# Trypanosoma cruzi Plasma membrane ATPase (C4B63_38g53)

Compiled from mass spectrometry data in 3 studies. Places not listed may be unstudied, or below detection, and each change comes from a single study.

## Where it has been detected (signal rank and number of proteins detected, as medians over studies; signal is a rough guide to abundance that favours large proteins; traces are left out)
* cultured cells [#210 of 3200 (1 study)]
* cultured cells (Trypanosoma cruzi with Rattus norvegicus) [#240 of 3100 (1 study)]
* trypomastigotes [#1100 of 2300 (1 study)]

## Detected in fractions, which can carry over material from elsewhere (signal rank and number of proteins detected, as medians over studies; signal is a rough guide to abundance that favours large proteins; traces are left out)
* cultured cells, soluble fraction [#210 of 2000 (1 study)]

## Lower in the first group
* cell-derived trypomastigotes vs epimastigotes [Trypanosoma cruzi Sylvio X10 cell culture-derived trypomastigotes from infected H9-C2 cardiomyocyte cultures vs Trypanosoma cruzi Sylvio X10 epimastigotes from axenic culture]: 1.6-fold (n=4)